== RING-type domain-containing protein (MEX3A) in Gallus gallus [A0A1D5NWX8] ==

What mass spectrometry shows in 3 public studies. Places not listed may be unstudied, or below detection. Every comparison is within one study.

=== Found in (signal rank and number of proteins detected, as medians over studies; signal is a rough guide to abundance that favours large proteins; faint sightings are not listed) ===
• chondrogenic micromass culture  #1000 of 5900 (1 study)
• midbrain  #1900 of 5800 (1 study)
• brain  #3200 of 6300 (1 study)

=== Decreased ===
• day 15 vs day 1 of chondrogenic culture [chondrogenic micromass cultures from chicken embryonic limb bud chondroprogenitor cells]: 6.6× (n=3)
• day 6 vs day 1 of chondrogenic culture [chondrogenic micromass cultures from chicken embryonic limb bud chondroprogenitor cells]: 2.8× (n=3)